# Proteins co-purifying with protein A-tagged Sec13a from Paradiplonema papillatum in CHAPS buffer

Paradiplonema papillatum, a marine diplonemid protist, carries two Sec13 paralogues, Sec13a and Sec13b. Sec13a was tagged with protein A and isolated on IgG beads from lysates made in a CHAPS-containing buffer, a condition previously used to preserve nuclear pore complex interactions in related flagellates. Untagged wild-type cells processed the same way served as the control.

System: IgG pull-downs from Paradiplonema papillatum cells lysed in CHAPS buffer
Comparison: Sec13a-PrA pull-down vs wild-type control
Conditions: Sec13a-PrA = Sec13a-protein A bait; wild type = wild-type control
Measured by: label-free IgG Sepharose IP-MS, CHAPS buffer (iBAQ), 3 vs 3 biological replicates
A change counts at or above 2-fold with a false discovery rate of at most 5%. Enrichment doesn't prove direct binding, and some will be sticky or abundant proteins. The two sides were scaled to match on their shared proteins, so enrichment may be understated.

Of 111 proteins compared, 1 was enriched.

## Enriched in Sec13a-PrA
DIPPA_09941.mRNA.1 (Protein transport protein SEC31) — 100-fold

The COPII outer-coat protein Sec31 stands out, which fits Sec13a acting in canonical ER export. Nuclear pore proteins that the study reports co-purifying under this condition do not pass the enrichment threshold here.